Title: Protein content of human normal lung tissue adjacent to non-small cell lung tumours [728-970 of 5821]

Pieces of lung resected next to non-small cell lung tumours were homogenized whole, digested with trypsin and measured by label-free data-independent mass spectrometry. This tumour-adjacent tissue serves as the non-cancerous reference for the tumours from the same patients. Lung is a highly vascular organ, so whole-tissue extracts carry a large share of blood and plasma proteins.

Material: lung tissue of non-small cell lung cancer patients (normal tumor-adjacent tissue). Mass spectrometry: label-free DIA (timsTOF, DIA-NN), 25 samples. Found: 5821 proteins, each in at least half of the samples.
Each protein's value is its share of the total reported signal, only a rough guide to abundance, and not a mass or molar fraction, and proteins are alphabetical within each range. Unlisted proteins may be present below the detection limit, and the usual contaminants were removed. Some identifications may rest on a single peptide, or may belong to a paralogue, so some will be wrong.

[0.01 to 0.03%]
Putative protein-lysine deacylase ABHD14B (ABHD14B); Medium-chain specific acyl-CoA dehydrogenase, mitochondrial (ACADM); Angiotensin-converting enzyme (ACE); Aconitate hydratase, mitochondrial (ACO2); Low molecular weight phosphotyrosine protein phosphatase (ACP1); Alpha-adducin (ADD1/ADD2); Afamin (AFM); Agrin (AGRN); Angiotensinogen (AGT); Adenosylhomocysteinase (AHCY); Allograft inflammatory factor 1 (AIF1); Aflatoxin B1 aldehyde reductase member 2 (AKR7A2); Aldehyde dehydrogenase family 3 member A2 (ALDH3A2); Methylmalonate-semialdehyde/malonate-semialdehyde dehydrogenase [acylating], mitochondrial (ALDH6A1); Alpha-aminoadipic semialdehyde dehydrogenase (ALDH7A1); Fructose-bisphosphate aldolase C (ALDOC).
Arachidonate 5-lipoxygenase-activating protein (ALOX5AP); Annexin A7 (ANXA7); AP-2 complex subunit alpha-1 (AP2A1); AP-2 complex subunit beta (AP2B1/AP1B1); DNA repair nuclease/redox regulator APEX1 (APEX1); Adipocyte plasma membrane-associated protein (APMAP); Coatomer subunit delta (ARCN1); Rho GTPase-activating protein 1 (ARHGAP1); Sarcoplasmic/endoplasmic reticulum calcium ATPase 2 (ATP2A2); ATP synthase F(0) complex subunit e, mitochondrial (ATP5ME); ATP synthase peripheral stalk subunit F6, mitochondrial (ATP5PF); V-type proton ATPase subunit d 1 (ATP6V0D1); V-type proton ATPase subunit B, kidney isoform (ATP6V1B1/ATP6V1B2); Beta-2-microglobulin (B2M); Branched-chain-amino-acid aminotransferase, mitochondrial (BCAT2); Basigin (BSG).
Complement C1q subcomponent subunit B (C1QB); Complement C1q subcomponent subunit C (C1QC); Complement C1s subcomponent (C1S); Complement component C7 (C7); Calumenin (CALU); Cullin-associated NEDD8-dissociated protein 1 (CAND1); F-actin-capping protein subunit alpha-2 (CAPZA2); Calpastatin (CAST); Carbonyl reductase [NADPH] 3 (CBR3/CBR1); T-complex protein 1 subunit beta (CCT2); T-complex protein 1 subunit gamma (CCT3); T-complex protein 1 subunit epsilon (CCT5); CD151 antigen (CD151); Hematopoietic progenitor cell antigen CD34 (CD34); CD5 antigen-like (CD5L); Cell division cycle 5-like protein (CDC5L).
Putative inactive carboxylesterase 4 (CES1P1); Cytoskeleton-associated protein 4 (CKAP4); Chloride intracellular channel protein 2 (CLIC2); Clathrin light chain B (CLTB); UMP-CMP kinase (CMPK1); Calponin-3 (CNN3); Coatomer subunit alpha (COPA); Coatomer subunit gamma-1 (COPG1); Cytochrome c oxidase subunit 5A, mitochondrial (COX5A); Copine-3 (CPNE3/CPNE8/CPNE2/…); Catenin alpha-1 (CTNNA1); Catenin beta-1 (CTNNB1); Cathepsin Z (CTSZ); Src substrate cortactin (CTTN); Sterol 26-hydroxylase, mitochondrial (CYP27A1); Dolichyl-diphosphooligosaccharide--protein glycosyltransferase subunit DAD1 (DAD1).
Aspartate--tRNA ligase, cytoplasmic (DARS1); Putative hydrolase DDAH2 (DDAH2); ATP-dependent RNA helicase DDX1 (DDX1); Probable ATP-dependent RNA helicase DDX17 (DDX17); Dehydrogenase/reductase SDR family member 7 (DHRS7); ATP-dependent RNA helicase A (DHX9); Dihydrolipoyl dehydrogenase, mitochondrial (DLD); Dipeptidyl peptidase 2 (DPP7); Cytoplasmic dynein 1 intermediate chain 2 (DYNC1I2); Dynein light chain roadblock-type 2 (DYNLRB2/DYNLRB1); Elongation factor 1-gamma (EEF1G); EGF-containing fibulin-like extracellular matrix protein 2 (EFEMP2); Eukaryotic translation initiation factor 3 subunit E (EIF3E); Eukaryotic initiation factor 4A-III (EIF4A3); Gamma-enolase (ENO2); Enhancer of rudimentary homolog (ERH).
Erlin-2 (ERLIN2); Extended synaptotagmin-1 (ESYT1); Prothrombin (F2); Fatty acid-binding protein, heart (FABP3); Ubiquitin-like FUBI-ribosomal protein eS30 fusion protein (FAU); rRNA 2'-O-methyltransferase fibrillarin (FBL); Fascin (FSCN1); Far upstream element-binding protein 1 (FUBP1); Grancalcin (GCA); GDP-L-fucose synthase (GFUS); Guanine nucleotide-binding protein G(s) subunit alpha isoforms short (GNAS); Glutathione peroxidase 1 (GPX1); Glutathione peroxidase 3 (GPX3); Growth factor receptor-bound protein 2 (GRB2); Glutathione S-transferase Mu 3 (GSTM3/GSTM2/GSTM5); Glycogenin-1 (GYG1).
Histone H1.10 (H1-10); Adenosine 5'-monophosphoramidase HINT1 (HINT1); HLA class I histocompatibility antigen, A alpha chain (HLA-A); HLA class I histocompatibility antigen, alpha chain G (HLA-G); Non-histone chromosomal protein HMG-17 (HMGN2/HMGN3); Heterogeneous nuclear ribonucleoprotein D-like (HNRNPDL); Heterogeneous nuclear ribonucleoprotein F (HNRNPF); Heterogeneous nuclear ribonucleoprotein H2 (HNRNPH2); Heterogeneous nuclear ribonucleoprotein H3 (HNRNPH3); Homeodomain-only protein (HOPX); Histidine-rich glycoprotein (HRG); 3-hydroxyacyl-CoA dehydrogenase type-2 (HSD17B10); Heat shock protein beta-6 (HSPB6); Immunoglobulin heavy variable 6-1 (IGHV6-1); Immunoglobulin lambda variable 1-47 (IGLV1-47); Immunoglobulin lambda variable 1-51 (IGLV1-51).
Immunoglobulin lambda variable 7-46 (IGLV7-46/IGLV7-43); MICOS complex subunit MIC60 (IMMT); Integrin alpha-3 (ITGA3); Inter-alpha-trypsin inhibitor heavy chain H1 (ITIH1); KN motif and ankyrin repeat domain-containing protein 2 (KANK2); Lysine--tRNA ligase (KARS1); KH domain-containing, RNA-binding, signal transduction-associated protein 1 (KHDRBS1); Laminin subunit alpha-3 (LAMA3); Laminin subunit alpha-4 (LAMA4); Laminin subunit beta-1 (LAMB1); Laminin subunit gamma-2 (LAMC2); LIM and senescent cell antigen-like-containing domain protein 1 (LIMS1); LIM domain only protein 7 (LMO7); Leucine-rich repeat-containing protein 59 (LRRC59); U6 snRNA-associated Sm-like protein LSm3 (LSM3); Latent-transforming growth factor beta-binding protein 2 (LTBP2).
Mitogen-activated protein kinase 3 (MAPK3/MAPK1); Cell surface glycoprotein MUC18 (MCAM); Methyl-CpG-binding protein 2 (MECP2); Microfibrillar-associated protein 2 (MFAP2); Microsomal glutathione S-transferase 1 (MGST1); Microsomal glutathione S-transferase 2 (MGST2); Myeloid cell nuclear differentiation antigen (MNDA); Mannosyl-oligosaccharide glucosidase (MOGS); Myoferlin (MYOF); N-acetylneuraminate-9-phosphate synthase (NANS); Nucleosome assembly protein 1-like 4 (NAP1L4); Alpha-soluble NSF attachment protein (NAPA); NADH dehydrogenase [ubiquinone] flavoprotein 2, mitochondrial (NDUFV2); Protein Niban 2 (NIBAN2); Nidogen-2 (NID2); Protein NipSnap homolog 2 (NIPSNAP2).
Nicotinamide N-methyltransferase (NNMT); NAD(P) transhydrogenase, mitochondrial (NNT); Polyadenylate-binding protein 1 (PABPC1/PABPC3); Protein kinase C and casein kinase substrate in neurons protein 2 (PACSIN2); Platelet-activating factor acetylhydrolase IB subunit beta (PAFAH1B1); Palladin (PALLD); Alpha-parvin (PARVA); Beta-parvin (PARVB/PARVA); Pterin-4-alpha-carbinolamine dehydratase (PCBD1); Pyruvate dehydrogenase E1 component subunit alpha, somatic form, mitochondrial (PDHA1); PDZ and LIM domain protein 2 (PDLIM2); PDZ and LIM domain protein 5 (PDLIM5); PDZ and LIM domain protein 7 (PDLIM7); Phosphopentomutase (PGM2); Membrane-associated progesterone receptor component 2 (PGRMC2); Phosphatidylinositol transfer protein beta isoform (PITPNB/PITPNA).
Protein PML (PML); NADPH--cytochrome P450 reductase (POR); Inorganic pyrophosphatase 2, mitochondrial (PPA2); Platelet basic protein (PPBP); cAMP-dependent protein kinase type I-alpha regulatory subunit (PRKAR1A/PRKAR1B); cAMP-dependent protein kinase type II-alpha regulatory subunit (PRKAR2A); Ribose-phosphate pyrophosphokinase 2 (PRPS2/PRPS1); Myeloblastin (PRTN3); Proteasome subunit alpha type-5 (PSMA5); Proteasome subunit alpha type-6 (PSMA6); Proteasome subunit beta type-4 (PSMB4); 26S proteasome non-ATPase regulatory subunit 13 (PSMD13); Polypyrimidine tract-binding protein 1 (PTBP1); Polypyrimidine tract-binding protein 3 (PTBP3/PTBP1); Prothymosin alpha (PTMA); Transcriptional activator protein Pur-alpha (PURA).
Dihydropteridine reductase (QDPR); Ras-related protein Rab-27A (RAB27A); Ras-related protein Rab-2A (RAB2A/RAB2B); Ras-related protein Rab-3D (RAB3D/RAB3A/RAB3B/…); Ras-related protein Rab-6A (RAB6A/RAB6B); Ras-related C3 botulinum toxin substrate 1 (RAC1); Ran-specific GTPase-activating protein (RANBP1); Ras-related protein Rap-1A (RAP1A); Ras-related protein Rap-2a (RAP2A/RAP2B/RAP2C); RNA-binding motif protein, X chromosome (RBMX/RBMXL1); Reticulocalbin-1 (RCN1); Rho-related GTP-binding protein RhoG (RHOG); Large ribosomal subunit protein eL21 (RPL21); Large ribosomal subunit protein eL28 (RPL28); Large ribosomal subunit protein eL30 (RPL30); Large ribosomal subunit protein eL32 (RPL32).
Large ribosomal subunit protein eL36 (RPL36); Large ribosomal subunit protein uL6 (RPL9); Ribosome-binding protein 1 (RRBP1); RuvB-like 1 (RUVBL1); Protein S100-A13 (S100A13); Protein S100-P (S100P); Succinate dehydrogenase [ubiquinone] flavoprotein subunit, mitochondrial (SDHA); Signal peptidase complex catalytic subunit SEC11A (SEC11A); Septin-9 (SEPTIN9); Serpin B9 (SERPINB9); Heparin cofactor 2 (SERPIND1); Serpin H1 (SERPINH1); Mitochondrial 2-oxoglutarate/malate carrier protein (SLC25A11); ADP/ATP translocase 1 (SLC25A4/SLC25A6); Solute carrier family 2, facilitated glucose transporter member 1 (SLC2A1); Staphylococcal nuclease domain-containing protein 1 (SND1).
Small nuclear ribonucleoprotein-associated proteins B and B' (SNRPB/SNRPN); Small nuclear ribonucleoprotein Sm D3 (SNRPD3); Small nuclear ribonucleoprotein E (SNRPE); Sorting nexin-2 (SNX2/SNX1); Sorting nexin-3 (SNX3); Spectrin alpha chain, erythrocytic 1 (SPTA1); Spectrin beta chain, erythrocytic (SPTB); Serine/arginine-rich splicing factor 7 (SRSF7); Lupus La protein (SSB); Stimulator of interferon genes protein (STING1); Stathmin (STMN1/STMN2); Dolichyl-diphosphooligosaccharide--protein glycosyltransferase subunit STT3A (STT3A); Syntaxin-7 (STX7); Heterogeneous nuclear ribonucleoprotein Q (SYNCRIP); Synaptophysin-like protein 1 (SYPL1); Tapasin (TAPBP).
Transforming growth factor beta-1-induced transcript 1 protein (TGFB1I1); Transmembrane emp24 domain-containing protein 10 (TMED10); Transmembrane protein 43 (TMEM43); Tropomodulin-3 (TMOD3); Lamina-associated polypeptide 2, isoform alpha (TMPO); Tenascin (TNC); Tensin-2 (TNS2/TNS3/TNS1); Transcription intermediary factor 1-beta (TRIM28); Thiosulfate:glutathione sulfurtransferase (TSTD1); Tubulin beta-6 chain (TUBB6); Thioredoxin-like protein 1 (TXNL1); Ubiquitin-conjugating enzyme E2 D2 (UBE2D2); Ubiquitin-conjugating enzyme E2 variant 1 (UBE2V1/UBE2V2); Ubiquitin-fold modifier 1 (UFM1); Cytochrome b-c1 complex subunit 1, mitochondrial (UQCRC1); Cytochrome b-c1 complex subunit Rieske, mitochondrial (UQCRFS1).
Cytochrome b-c1 complex subunit 8 (UQCRQ); Vacuolar protein sorting-associated protein 26A (VPS26A); Vacuolar protein sorting-associated protein 29 (VPS29).